Title: vraS, Sensor protein VraS in Staphylococcus aureus

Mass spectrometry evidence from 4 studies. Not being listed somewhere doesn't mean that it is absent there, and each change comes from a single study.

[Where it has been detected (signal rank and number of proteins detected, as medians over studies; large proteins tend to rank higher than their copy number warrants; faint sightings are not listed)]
- cultured cells — #920 of 1500 (2 studies, 640 to 1200)

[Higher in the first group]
- Staphylococcus aureus strain BPH2819 cultured cells; pooled human serum (2 h) vs RPMI 1640 medium (2 h): 1.9-fold (n=6)
- Staphylococcus aureus USA300 Lac (JE2) cells; 6 µM L15 (5 h) vs DMSO: 8.3-fold (n=4)
- Staphylococcus aureus USA300 JE2 cultures in BHI broth; cefazolin (16 µg/mL) vs untreated: 2.7-fold (n=3)